Title: Homo sapiens NKX2-2 (Homeobox protein Nkx-2.2) [O95096]

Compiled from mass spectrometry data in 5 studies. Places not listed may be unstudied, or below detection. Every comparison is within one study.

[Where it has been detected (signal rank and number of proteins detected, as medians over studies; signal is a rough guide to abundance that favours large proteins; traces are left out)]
- pancreatic islets | rank 3700 of 6900 (1 study)
- mobilized peripheral blood CD34+ cells | rank 4600 of 8300 (1 study)
- iPSC-derived cardiomyocytes | rank 5800 of 11000 (1 study)

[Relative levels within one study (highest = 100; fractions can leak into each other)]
- HCC1569 cells 100, BT-549 cells 34, LCC2 cells 33, HCC1937 cells 30, down to MCF7 cells 23

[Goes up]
- day 8 vs day 0 of neuronal induction, 2D culture, in human ReNcell neural stem cells differentiated into neurons: 3.9x (n=2)
- day 18 vs day 0 of neuronal induction, 2D culture, in human ReNcell neural stem cells differentiated into neurons: 1.8x (n=2)

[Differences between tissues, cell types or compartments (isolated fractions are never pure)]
- islets vs exocrine tissue, non-pregnant, in Homo sapiens: quantified only in islet control (n=6)